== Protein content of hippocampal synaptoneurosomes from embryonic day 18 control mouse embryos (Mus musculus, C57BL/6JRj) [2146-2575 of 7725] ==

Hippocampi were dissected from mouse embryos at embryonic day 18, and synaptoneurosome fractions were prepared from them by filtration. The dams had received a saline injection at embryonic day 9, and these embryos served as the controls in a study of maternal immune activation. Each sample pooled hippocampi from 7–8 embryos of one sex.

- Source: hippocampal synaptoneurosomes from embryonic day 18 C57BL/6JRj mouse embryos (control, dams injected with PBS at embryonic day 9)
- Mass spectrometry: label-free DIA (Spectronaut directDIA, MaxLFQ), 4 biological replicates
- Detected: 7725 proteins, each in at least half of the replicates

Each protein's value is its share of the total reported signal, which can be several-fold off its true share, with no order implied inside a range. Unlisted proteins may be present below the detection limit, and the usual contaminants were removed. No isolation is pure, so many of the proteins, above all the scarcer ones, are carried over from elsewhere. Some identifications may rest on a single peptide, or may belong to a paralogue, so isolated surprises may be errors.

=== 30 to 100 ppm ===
- Aacs [Q9D2R0]: known location: cytoplasm and cytosol
- Aarsd1 [Q3THG9]: known location: cytoplasm
- Acot2 [Q9QYR9]: known location: mitochondrion
- Acsf2 [Q8VCW8]: known location: mitochondrion
- Actl6b [Q99MR0]: known location: nucleus
- Add3 [Q9QYB5]: known location: cytoplasm and cytoskeleton
- Adgrb1 [Q3UHD1]: known location: cell membrane and cell projection
- Adgrb3 [Q80ZF8]: known location: cell membrane
- Adss2 [P46664]: known location: cytoplasm and mitochondrion
- Akr1b1 [P45376]: known location: cytoplasm
- Aldh7a1 [Q9DBF1]: known location: cytoplasm and cytosol
- Ankfy1 [Q810B6]: known location: cytoplasm and endosome membrane
- Ankrd46 [Q8BTZ5]: known location: membrane
- Ano6 [Q6P9J9]: known location: cell membrane
- Antkmt [Q501J2]: known location: mitochondrion
- Ap3m1 [Q9JKC8]: known location: Golgi and cytoplasmic vesicle membrane
- Apba1 [B2RUJ5]: known location: cytoplasm and perinuclear region
- Apc2 [Q9Z1K7]: known location: cytoplasm and cytoskeleton
- Apeh [Q8R146]: known location: cytoplasm
- Api5 [O35841]: known location: nucleus and cytoplasm
- Aplp2 [Q06335]: known location: cell membrane and nucleus
- Apod [P51910]: known location: secreted
- Appl1 [Q8K3H0]: known location: early endosome membrane and nucleus
- Aprt [P08030]: known location: cytoplasm
- Arf5 [P84084]: known location: Golgi and cytoplasm
- Arfrp1 [Q8BXL7]: known location: Golgi
- Arglu1 [Q3UL36]: known location: nucleus and chromosome
- Armcx2 [Q6A058]: known location: mitochondrion
- Armcx3 [Q8BHS6]: known location: mitochondrion and cytoplasm
- Arsa [P50428]: known location: endoplasmic reticulum and lysosome
- Asph [Q8BSY0]: known location: endoplasmic reticulum and sarcoplasmic reticulum membrane
- Atg9a [Q68FE2]: known location: preautophagosomal structure membrane and cytoplasmic vesicle
- Atp5mj [P56379]: known location: mitochondrion
- Atp6v1f [Q9D1K2]: known location: cytoplasmic vesicle and secretory vesicle
- Atrn [Q9WU60]: known location: cell membrane
- Aurkaip1 [Q9DCJ7]: known location: mitochondrion and nucleus
- B3galt2 [O54905]: known location: Golgi
- Bace1 [P56818]: known location: cell membrane and Golgi
- Bax [Q07813]: known location: mitochondrion and cytoplasm
- Bcat1 [P24288]: known location: cytoplasm
- Bhmt [O35490]: known location: cytoplasm and cytosol
- Birc6 [O88738]: known location: Golgi and endosome
- Bmpr2 [O35607]: known location: cell membrane
- Brox [Q8K2Q7]: known location: nucleus
- Bsn [O88737]: known location: cytoplasm and presynaptic active zone
- Btrc [Q3ULA2]: known location: cytoplasm and nucleus
- Cachd1 [Q6PDJ1]: known location: membrane
- Cacnb1 [Q8R3Z5]: known location: cell membrane and sarcolemma
- Cacnb4 [Q8R0S4]
- Camsap2 [Q8C1B1]: known location: cytoplasm and cytoskeleton
- Cap2 [Q9CYT6]: known location: cell membrane
- Capns1 [O88456]: known location: cytoplasm and cell membrane
- Capza1 [P47753]: known location: cytoplasm and cytoskeleton
- Cbarp [Q66L44]: known location: cytoplasmic vesicle and secretory vesicle
- Ccdc124 [Q9D8X2]: known location: cytoplasm and cytoskeleton
- Ccdc6 [D3YZP9]: known location: cytoplasm and cytoskeleton
- Ccne1 [Q61457]: known location: nucleus
- Cd109 [Q8R422]: known location: cell membrane
- Cd81 [P35762]: known location: cell membrane and basolateral cell membrane
- Cdc37 [Q61081]: known location: cytoplasm
- Cdc42ep4 [Q9JM96]: known location: endomembrane system and cytoplasm
- Cdip1 [Q9DB75]: known location: late endosome membrane and lysosome
- Celsr1 [O35161]: known location: cell membrane
- Cenpv [Q9CXS4]: known location: chromosome and centromere
- Cers1 [P27545]: known location: endoplasmic reticulum
- Clic1 [Q9Z1Q5]: known location: nucleus and cytoplasm
- Clip1 [Q922J3]: known location: cytoplasm and cytoskeleton
- Clmp [Q8R373]: known location: cell junction and tight junction
- Clns1a [Q61189]: known location: cytoplasm and cytosol
- Clstn2 [Q9ER65]: known location: postsynaptic cell membrane and endoplasmic reticulum
- Clu [Q06890]: known location: secreted and nucleus
- Clybl [Q8R4N0]: known location: mitochondrion
- Cmas [Q99KK2]: known location: nucleus
- Cmc2 [Q8K199]: known location: mitochondrion
- Cnot11 [Q9CWN7]: known location: cytoplasm and nucleus
- Cnot2 [Q8C5L3]: known location: cytoplasm and nucleus
- Cnpy3 [Q9DAU1]: known location: endoplasmic reticulum
- Cnpy4 [Q8BQ47]: known location: secreted
- Cntnap2 [Q9CPW0]: known location: membrane and cell projection
- Colgalt1 [Q8K297]: known location: endoplasmic reticulum
- Commd2 [Q8BXC6]: known location: cytoplasm
- Copg1 [Q9QZE5]: known location: cytoplasm and cytosol
- Cops5 [O35864]: known location: cytoplasm and cytosol
- Cops7b [Q8BV13]: known location: cytoplasm and nucleus
- Coq3 [Q8BMS4]: known location: mitochondrion
- Coq8b [Q566J8]: known location: mitochondrion and cytoplasm
- Cox11 [Q6P8I6]: known location: mitochondrion
- Creld1 [Q91XD7]: known location: membrane
- Creld2 [Q9CYA0]: known location: endoplasmic reticulum
- Crtac1 [Q8R555]: known location: secreted and extracellular space
- Csk [P41241]: known location: cytoplasm and cell membrane
- Cst3 [P21460]: known location: secreted
- Ctps1 [P70698]: known location: cytoplasm and cytosol
- Ctsz [Q9WUU7]: known location: lysosome
- Cttnbp2 [B9EJA2]: known location: cytoplasm and cell cortex
- Cul1 [Q9WTX6]
- Cul2 [Q9D4H8]: known location: nucleus
- Cybrd1 [Q925G2]: known location: cell membrane and apical cell membrane
- Cyp20a1 [Q8BKE6]: known location: membrane
- Dctn5 [Q9QZB9]: known location: cytoplasm and cytoskeleton
- Ddx21 [Q9JIK5]: known location: nucleus and nucleolus
- Derl1 [Q99J56]: known location: endoplasmic reticulum
- Dido1 [Q8C9B9]: known location: cytoplasm and nucleus
- Dip2a [Q8BWT5]: known location: cell membrane and mitochondrion
- Dis3l2 [Q8CI75]: known location: cytoplasm and p-body
- Dlg3 [P70175]
- Dmxl2 [Q8BPN8]: known location: cytoplasmic vesicle and secretory vesicle
- Dnajc5 [P60904]: known location: cytoplasm and cytosol
- Dnajc7 [Q9QYI3]: known location: cytoplasm and nucleus
- Dner [Q8JZM4]: known location: cell membrane
- Dock11 [A2AF47]
- Dock3 [Q8CIQ7]: known location: cytoplasm
- Dpp3 [Q99KK7]: known location: cytoplasm and cytosol
- Drg1 [P32233]: known location: nucleus and cytoplasm
- Dtymk [P97930]
- Dync1i1 [O88485]: known location: cytoplasm and chromosome
- Efhd2 [Q9D8Y0]: known location: membrane raft
- Eif2b4 [Q61749]: known location: cytoplasm and cytosol
- Eif3m [Q99JX4]: known location: cytoplasm
- Eif4a3 [Q91VC3]: known location: nucleus and cytoplasm
- Elavl1 [P70372]: known location: cytoplasm and nucleus
- Emc10 [Q3TAS6]: known location: secreted and endoplasmic reticulum
- Eml2 [Q7TNG5]: known location: cytoplasm and cytoskeleton
- Epb41l4a [P52963]: known location: cytoplasm and cytoskeleton
- Eps15 [P42567]: known location: cytoplasm and cell membrane
- Erg28 [Q9ERY9]: known location: endoplasmic reticulum
- Eri3 [Q8C460]
- Ermp1 [Q3UVK0]: known location: endoplasmic reticulum
- Evl [P70429]: known location: cytoplasm and cytoskeleton
- Exoc2 [Q9D4H1]: known location: midbody and midbody ring
- Exoc8 [Q6PGF7]: known location: cytoplasm and perinuclear region
- Fahd1 [Q8R0F8]: known location: mitochondrion and cytoplasm
- FAM120A [Q6A0A9]: known location: cytoplasm and cell membrane
- Fam120c [Q8C3F2]
- Fam234a [Q8C0Z1]: known location: membrane
- Fam241b [Q9D882]: known location: membrane
- Fat3 [Q8BNA6]: known location: membrane
- Fbxo45 [Q8K3B1]: known location: secreted and postsynaptic cell membrane
- Fdx1 [P46656]: known location: mitochondrion
- Fhl1 [P97447]: known location: cytoplasm and nucleus
- Flad1 [Q8R123]: known location: cytoplasm
- Fmo1 [P50285]: known location: endoplasmic reticulum
- Fn1 [P11276]: known location: secreted and extracellular space
- Foxred1 [Q3TQB2]: known location: mitochondrion
- Frmd4a [Q8BIE6]: known location: cytoplasm and cytoskeleton
- Fsd1l [Q8BYN5]
- Fth1 [P09528]: known location: cytoplasm and cytoplasmic vesicle
- Fv1 [P70213]
- Fxyd7 [P59648]: known location: cell membrane
- Fzd7 [Q61090]: known location: cell membrane and endosome membrane
- Gaa [P70699]: known location: lysosome
- Gabra3 [P26049]: known location: postsynaptic cell membrane and cell membrane
- Gabrg2 [P22723]: known location: postsynaptic cell membrane and cell membrane
- Gba2 [Q69ZF3]: known location: endoplasmic reticulum and Golgi
- Gcat [O88986]: known location: mitochondrion and nucleus
- Ggt7 [Q99JP7]: known location: membrane
- Gipc1 [Q9Z0G0]: known location: cytoplasm and membrane
- Glipr2 [Q9CYL5]: known location: Golgi
- Gna12 [P27600]: known location: cell membrane and lateral cell membrane
- Golga5 [Q9QYE6]: known location: Golgi
- Golga7 [Q91W53]: known location: Golgi
- Golim4 [Q8BXA1]: known location: Golgi and endosome membrane
- Gosr1 [O88630]: known location: Golgi
- Gprasp1 [Q5U4C1]: known location: cytoplasm
- Gpx7 [Q99LJ6]: known location: secreted
- Grhpr [Q91Z53]
- Grk2 [Q99MK8]: known location: cytoplasm and cell membrane
- Grm3 [Q9QYS2]: known location: cell membrane
- Gspt2 [Q149F3]: known location: cytoplasm
- Gsr [P47791]: known location: mitochondrion and cytoplasm
- Gtf3c2 [Q8BL74]: known location: nucleus
- Guk1 [Q64520]: known location: photoreceptor inner segment and cytoplasm
- Hdac6 [Q9Z2V5]: known location: cytoplasm and cytoskeleton
- Hecw1 [Q8K4P8]: known location: cytoplasm
- Hexa [P29416]: known location: lysosome
- Hmgb3 [O54879]: known location: nucleus and chromosome
- Hsdl2 [Q2TPA8]: known location: peroxisome and mitochondrion
- Ifitm2 [Q99J93]: known location: cell membrane and lysosome
- Igf2bp3 [Q9CPN8]: known location: nucleus and cytoplasm
- Inpp4a [Q9EPW0]: known location: early endosome membrane and recycling endosome membrane
- Ipo9 [Q91YE6]: known location: cytoplasm and nucleus
- Isca2 [Q9DCB8]: known location: mitochondrion
- Isyna1 [Q9JHU9]: known location: cytoplasm
- Itch [Q8C863]: known location: cell membrane and cytoplasm
- Itgb8 [Q0VBD0]: known location: cell membrane
- Itpr1 [P11881]: known location: endoplasmic reticulum and cytoplasmic vesicle
- Kif3a [P28741]: known location: cytoplasm and cytoskeleton
- Kif3c [O35066]: known location: cytoplasm and cytoskeleton
- Krtcap2 [Q5RL79]: known location: endoplasmic reticulum
- Larp4 [Q8BWW4]: known location: cytoplasm and stress granule
- Lars2 [Q8VDC0]: known location: mitochondrion
- Leprot [O89013]: known location: Golgi and endosome membrane
- Lias [Q99M04]: known location: mitochondrion
- Lig3 [P97386]: known location: nucleus
- Limch1 [Q3UH68]: known location: cytoplasm and cytoskeleton
- Lnpep [Q8C129]: known location: cell membrane and endomembrane system
- Lrfn1 [Q2WF71]: known location: membrane and synapse
- Lrfn3 [Q8BLY3]: known location: cell membrane and cell projection
- Lrfn4 [Q80XU8]: known location: membrane
- Lrrc8a [Q80WG5]: known location: cell membrane and lysosome
- Lrrc8c [Q8R502]: known location: cell membrane and endoplasmic reticulum
- Lrrc8d [Q8BGR2]: known location: cell membrane and endoplasmic reticulum
- Lsm4 [Q9QXA5]: known location: nucleus
- Ly6e [Q64253]: known location: cell membrane
- Lyrm4 [Q8K215]: known location: mitochondrion and nucleus
- Maco1 [Q7TQE6]: known location: rough endoplasmic reticulum membrane and nucleus
- Magi1 [Q6RHR9]: known location: cytoplasm and cell membrane
- Magt1 [Q9CQY5]: known location: cell membrane and endoplasmic reticulum
- Mal2 [Q8BI08]: known location: cell membrane and apical cell membrane
- Man1a2 [P39098]: known location: Golgi
- Mansc4 [Q3UU94]: known location: membrane
- Mapk10 [Q61831]: known location: cytoplasm and membrane
- Mapk8 [Q91Y86]: known location: cytoplasm and nucleus
- Mast1 [Q9R1L5]: known location: cell membrane and cytoplasm
- Mast2 [Q60592]: known location: membrane and cytoplasm
- Mdk [P12025]: known location: secreted
- Mfsd8 [Q8BH31]: known location: endosome membrane and lysosome
- Mgat2 [Q921V5]: known location: Golgi
- Mgrn1 [Q9D074]: known location: early endosome and cytoplasm
- Micu2 [Q8CD10]: known location: mitochondrion
- Mief1 [Q8BGV8]: known location: mitochondrion
- Mios [Q8VE19]: known location: lysosome
- Mlycd [Q99J39]: known location: cytoplasm and mitochondrion
- Morc2a [Q69ZX6]: known location: nucleus and cytoplasm
- Mpp3 [O88910]: known location: apical cell membrane and cell membrane
- Mrm3 [Q5ND52]: known location: mitochondrion
- Mrpl1 [Q99N96]: known location: mitochondrion
- Mrpl16 [Q99N93]: known location: mitochondrion
- Mrpl20 [Q9CQL4]: known location: mitochondrion
- Mrpl32 [Q9DCI9]: known location: mitochondrion
- Mrpl49 [Q9CQ40]: known location: mitochondrion
- Mrps17 [Q9CQE3]: known location: mitochondrion
- Mrps2 [Q924T2]: known location: mitochondrion
- Mrps21 [P58059]: known location: mitochondrion
- Mrps6 [P58064]: known location: mitochondrion
- Mrrf [Q9D6S7]: known location: mitochondrion
- Mtco1 [P00397]: known location: mitochondrion
- Mterf2 [Q8BKY8]: known location: mitochondrion
- Mtnd5 [P03921]: known location: mitochondrion
- Mvb12b [Q6KAU4]: known location: endosome and late endosome membrane
- Myadm [O35682]: known location: membrane
- Myg1 [Q9JK81]: known location: nucleus and nucleoplasm
- Myl6b [Q8CI43]
- Naca [P70670]: known location: cytoplasm and nucleus
- Nadk2 [Q8C5H8]: known location: mitochondrion
- Nampt [Q99KQ4]: known location: nucleus and cytoplasm
- Nap1l1 [P28656]: known location: nucleus and cytoplasm
- Ncald [Q91X97]
- Ndrg1 [Q62433]: known location: cytoplasm and cytosol
- Ndrg3 [Q9QYF9]
- Ndufb3 [Q9CQZ6]: known location: mitochondrion
- Necap1 [Q9CR95]: known location: cytoplasmic vesicle and clathrin-coated vesicle membrane
- Nes [Q6P5H2]
- Nf1 [Q04690]: known location: nucleus and nucleolus
- Nfib [P97863]: known location: nucleus
- Niban2 [Q8R1F1]: known location: cytoplasm and cytosol
- Nlrx1 [Q3TL44]: known location: mitochondrion
- Nmt1 [O70310]: known location: cytoplasm and cytosol
- Nos1 [Q9Z0J4]: known location: cell membrane and sarcolemma
- Ntng2 [Q8R4F1]: known location: cell membrane
- Ntrk2 [P15209]: known location: cell membrane and endosome membrane
- Nucb2 [P81117]: known location: cytoplasm and perikaryon
- Nudt21 [Q9CQF3]: known location: nucleus and cytoplasm
- Odr4 [Q4PJX1]: known location: membrane
- Olfm1 [O88998]: known location: secreted and synapse
- Osbpl5 [Q9ER64]: known location: endoplasmic reticulum
- Ostc [Q78XF5]: known location: endoplasmic reticulum and membrane
- Pak2 [Q8CIN4]: known location: cytoplasm and nucleus
- Pakap [O54931]: known location: apical cell membrane
- Pald1 [P70261]: known location: cytoplasm and cytosol
- Pals2 [Q9JLB0]: known location: membrane
- Pax8 [Q00288]: known location: nucleus
- Pcdh19 [Q80TF3]: known location: cell membrane
- Pcdha7 [Q91Y13]: known location: cell membrane
- Pdcd6ip [Q9WU78]: known location: cytoplasm and cytosol
- Pdk1 [Q8BFP9]: known location: mitochondrion
- Pex11b [Q9Z210]: known location: peroxisome
- Pfdn6 [Q03958]
- Pgm3 [Q9CYR6]
- Pgs1 [Q8BHF7]: known location: mitochondrion
- Pigu [Q8K358]: known location: endoplasmic reticulum
- Pitpna [P53810]: known location: cytoplasm and nucleus
- Pitpnm2 [Q6ZPQ6]: known location: endomembrane system and cytoplasm
- Pitx1 [P70314]: known location: nucleus
- Plaa [P27612]: known location: nucleus and cytoplasm
- Plcd1 [Q8R3B1]
- Plcg1 [Q62077]: known location: cell projection and lamellipodium
- Plod2 [Q9R0B9]: known location: rough endoplasmic reticulum membrane
- Plod3 [Q9R0E1]: known location: rough endoplasmic reticulum and endoplasmic reticulum
- Plrg1 [Q922V4]: known location: nucleus
- Plxnc1 [Q9QZC2]: known location: membrane
- Podxl2 [Q8CAE9]: known location: membrane
- Poglut1 [Q8BYB9]: known location: endoplasmic reticulum
- Pomgnt2 [Q8BW41]: known location: endoplasmic reticulum
- Porcn [Q9JJJ7]: known location: endoplasmic reticulum
- Ppfia3 [P60469]: known location: cytoplasm and cytoplasmic vesicle
- Ppm1g [Q61074]: known location: nucleus and membrane
- Ppm1l [Q8BHN0]: known location: membrane
- Ppp2r2d [Q925E7]: known location: cytoplasm
- Ppp6r1 [Q7TSI3]: known location: cytoplasm
- Ppp6r3 [Q922D4]: known location: cytoplasm and nucleus
- Prkag2 [Q91WG5]
- Prkar1a [Q9DBC7]: known location: cell membrane
- Psmf1 [Q8BHL8]: known location: cytoplasm and endoplasmic reticulum
- Ptcd1 [Q8C2E4]: known location: mitochondrion
- Ptpn11 [P35235]: known location: cytoplasm
- Purb [O35295]: known location: nucleus
- Pym1 [Q8CHP5]: known location: cytoplasm and nucleus
- Q91WE4, UPF0729 protein C18orf32 homolog: known location: endoplasmic reticulum and lipid droplet
- Rab11fip2 [G3XA57]: known location: cell membrane and recycling endosome membrane
- Rab3c [P62823]: known location: cell membrane
- Rab4a [P56371]: known location: membrane and cytoplasm
- Rabgap1 [A2AWA9]: known location: cytoplasm and cytosol
- Ranbp6 [Q8BIV3]: known location: cytoplasm and nucleus
- Rangap1 [P46061]: known location: cytoplasm and nucleus
- Rap1gds1 [E9Q912]: known location: cytoplasm and cytosol
- Relch [Q148V7]: known location: recycling endosome and Golgi
- Reps1 [O54916]: known location: membrane and clathrin-coated pit
- Rer1 [Q9CQU3]: known location: Golgi
- Retreg2 [Q6NS82]: known location: endoplasmic reticulum
- Rftn2 [Q8CHX7]: known location: cell membrane
- Ric8a [Q3TIR3]: known location: cytoplasm and cell cortex
- Rmdn1 [Q9DCV4]: known location: cytoplasm and cytoskeleton
- Rnf7 [Q9WTZ1]: known location: cytoplasm and nucleus
- Rnmt [Q9D0L8]: known location: nucleus
- Robo1 [O89026]: known location: cell membrane and cell projection
- Robo2 [Q7TPD3]: known location: membrane
- Rogdi [Q3TDK6]: known location: nucleus and presynapse
- Rpl29 [P47915]: known location: cytoplasm
- Rraga [Q80X95]: known location: cytoplasm and nucleus
- Rrm1 [P07742]: known location: cytoplasm
- RTRAF [Q9CQE8]: known location: nucleus and cytoplasm
- Sae1 [Q9R1T2]: known location: nucleus
- Scfd1 [Q8BRF7]: known location: cytoplasm and endoplasmic reticulum
- Scg3 [P47867]: known location: cytoplasmic vesicle and secretory vesicle
- Sdf2l1 [Q9ESP1]: known location: endoplasmic reticulum
- Sdhaf4 [Q8BTE0]: known location: mitochondrion
- Sema4b [Q62179]: known location: membrane
- Sema7a [Q9QUR8]: known location: cell membrane
- Sh3kbp1 [Q8R550]: known location: cytoplasm and cytoskeleton
- Sirt2 [Q8VDQ8]: known location: nucleus and cytoplasm
- Sirt5 [Q8K2C6]: known location: mitochondrion and cytoplasm
- Slc15a4 [Q91W98]: known location: lysosome and endosome membrane
- Slc22a23 [Q3UHH2]: known location: membrane
- Slc25a14 [Q9Z2B2]: known location: mitochondrion
- Slc25a15 [Q9WVD5]: known location: mitochondrion
- Slc25a36 [Q922G0]: known location: mitochondrion
- Slc29a2 [Q61672]: known location: apical cell membrane and basolateral cell membrane
- Slc2a3 [P32037]: known location: cell membrane and perikaryon
- Slc30a1 [Q60738]: known location: cell membrane and basolateral cell membrane
- Slc31a1 [Q8K211]: known location: cell membrane and early endosome membrane
- Slc35f1 [Q8BGK5]: known location: cytoplasmic vesicle and secretory vesicle
- Slc38a1 [Q8K2P7]: known location: cell membrane
- Slc38a7 [Q8BWH0]: known location: lysosome and cell projection
- Slc4a10 [Q5DTL9]: known location: basolateral cell membrane and apical cell membrane
- Slc4a4 [O88343]: known location: basolateral cell membrane and cell membrane
- Smc2 [Q8CG48]: known location: nucleus and cytoplasm
- Sncb [Q91ZZ3]: known location: cytoplasm
- Snu13 [Q9D0T1]: known location: nucleus and nucleolus
- Snx6 [Q6P8X1]: known location: early endosome membrane and cytoplasmic vesicle
- Spats2 [Q8K1N4]: known location: cytoplasm
- Specc1l [Q2KN98]: known location: cytoplasm and cytoskeleton
- Spr [Q64105]: known location: cytoplasm
- Sptlc1 [O35704]: known location: endoplasmic reticulum
- Srgap1 [Q91Z69]
- Srrt [Q99MR6]: known location: nucleus and nucleoplasm
- Srsf7 [Q8BL97]: known location: nucleus and cytoplasm
- St8sia2 [O35696]: known location: Golgi and secreted
- Stau2 [Q8CJ67]: known location: cytoplasm and nucleus
- Stim2 [P83093]: known location: endoplasmic reticulum
- Stom [P54116]: known location: cell membrane and cytoplasm
- Strbp [Q91WM1]: known location: cytoplasm and cytoskeleton
- Strip1 [Q8C079]: known location: cytoplasm
- Supv3l1 [Q80YD1]: known location: nucleus and mitochondrion
- Svip [Q3UZP4]: known location: membrane and smooth endoplasmic reticulum membrane
- Synpr [Q8BGN8]: known location: cytoplasmic vesicle and secretory vesicle
- Syt3 [O35681]: known location: cell membrane and cytoplasmic vesicle
- Syt5 [Q9R0N5]: known location: cytoplasmic vesicle and secretory vesicle
- Syt7 [Q9R0N7]: known location: cell membrane and presynaptic cell membrane
- Tanc2 [A2A690]: known location: cell projection and dendritic spine
- Taok1 [Q5F2E8]: known location: cytoplasm
- Tapt1 [Q4VBD2]: known location: cytoplasm and cytoskeleton
- Tars3 [Q8BLY2]: known location: cytoplasm and nucleus
- Tbc1d17 [Q8BYH7]: known location: cytoplasmic vesicle and autophagosome
- Tbcd [Q8BYA0]: known location: cell junction and tight junction
- Thop1 [Q8C1A5]: known location: cytoplasm
- Tm9sf1 [Q9DBU0]: known location: lysosome and cytoplasmic vesicle
- Tmcc1 [Q69ZZ6]: known location: endoplasmic reticulum
- Tmem47 [Q9JJG6]: known location: membrane and cell junction
- Tmem87a [Q8BXN9]: known location: cell membrane and Golgi
- Tmpo [Q61033]: known location: nucleus and chromosome
- Tmub1 [Q9JMG3]: known location: membrane and postsynaptic cell membrane
- Top3b [Q9Z321]
- Trappc5 [Q9CQA1]: known location: Golgi and endoplasmic reticulum
- Trim2 [Q9ESN6]: known location: cytoplasm
- Trim3 [Q9R1R2]: known location: cytoplasm and early endosome
- Trim32 [Q8CH72]: known location: cytoplasm
- Trim46 [Q7TNM2]: known location: cell projection and axon
- Trmt10c [Q3UFY8]: known location: mitochondrion
- Tsfm [Q9CZR8]: known location: mitochondrion
- Ttc19 [Q8CC21]: known location: mitochondrion
- Ttr [P07309]: known location: secreted
- Ttyh1 [Q9D3A9]: known location: cell membrane
- Ttyh3 [Q6P5F7]: known location: cell membrane
- Tub [P50586]: known location: cytoplasm and nucleus
- Ube2i [P63280]: known location: nucleus and cytoplasm
- Ube2z [Q3UE37]: known location: cytoplasm and nucleus
- Ube4a [E9Q735]: known location: cytoplasm
- Ubtd2 [Q6PGH0]: known location: cytoplasm
- Uchl5 [Q9WUP7]: known location: cytoplasm and nucleus
- Usp4 [P35123]: known location: cytoplasm and nucleus
- Usp47 [Q8BY87]: known location: cytoplasm
- Vamp4 [O70480]: known location: Golgi
- Vldlr [P98156]: known location: membrane and clathrin-coated pit
- Vopp1 [Q8R1C3]: known location: cytoplasmic vesicle membrane and late endosome membrane
- Vps26a [P40336]: known location: cytoplasm and endosome membrane
- Vps4b [P46467]: known location: late endosome membrane
- Vsnl1 [P62761]
- Vwa8 [Q8CC88]: known location: mitochondrion
- Wdr48 [Q8BH57]: known location: nucleus and cytoplasm
- Wdr91 [Q7TMQ7]: known location: early endosome membrane and late endosome membrane
- Wnk1 [P83741]: known location: cytoplasm and nucleus
- Wnk2 [Q3UH66]: known location: cytoplasm and cell membrane
- Xkr4 [Q5GH67]: known location: cell membrane
- Xkr7 [Q5GH64]: known location: cell membrane
- Xpnpep1 [Q6P1B1]: known location: cytoplasm and cytosol
- Xpo7 [Q9EPK7]: known location: cytoplasm and nucleus
- Ythdf3 [Q8BYK6]: known location: cytoplasm and cytosol
- Znf207 [Q9JMD0]: known location: nucleus and chromosome
- Znrd2 [P56873]: known location: cytoplasm